Title: Yarrowia lipolytica POT1, Note:Similar to POT1 3-ketoacyl-CoA thiolase, peroxisomal (Yarrowia lipolytica (strain CLIB 122 / E 150)) [YALI_ATCC20460_E007630.1]

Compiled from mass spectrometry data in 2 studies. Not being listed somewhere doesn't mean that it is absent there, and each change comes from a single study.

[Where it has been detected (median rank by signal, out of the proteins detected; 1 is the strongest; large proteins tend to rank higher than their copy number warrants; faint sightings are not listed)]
cultured cells — no. 430 of 4300 (2 studies, 15 to 850)

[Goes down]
29 h vs 8 h [Yarrowia lipolytica W29 cells in a time-course culture]: 2.4x (n=2)
50 h vs 8 h [Yarrowia lipolytica W29 cells in a time-course culture]: 2.4x (n=3)